Amuc_1310 (17 kDa surface antigen) in Akkermansia muciniphila

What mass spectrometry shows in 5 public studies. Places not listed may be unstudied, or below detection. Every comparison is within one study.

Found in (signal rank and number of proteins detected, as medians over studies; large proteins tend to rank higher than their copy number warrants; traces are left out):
• feces (Mus musculus with Bacteroides caecimuris with Akkermansia muciniphila)	#440 of 3900 (1 study)
• cultured cells	#200 of 710 (3 studies, 12 to 420)

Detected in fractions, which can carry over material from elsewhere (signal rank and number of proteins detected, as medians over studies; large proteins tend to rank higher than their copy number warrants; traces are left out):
• cultured cells, extracellular vesicles	#47 of 1200 (1 study)

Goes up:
• feces of gnotobiotic mice colonized with Bacteroides caecimuris; added Akkermansia muciniphila vs Bacteroides caecimuris alone, in control mice: quantified only in wild type, +Akkermansia (n=6)
• feces of gnotobiotic mice colonized with Bacteroides caecimuris; added Akkermansia muciniphila vs Bacteroides caecimuris alone, in Hsp60-deleted mice: quantified only in Hsp60 deletion, +Akkermansia (n=6)

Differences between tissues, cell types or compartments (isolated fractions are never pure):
• secreted fractions of Akkermansia muciniphila culture medium; extracellular vesicles vs EV-free supernatant: 70-fold higher (n=3)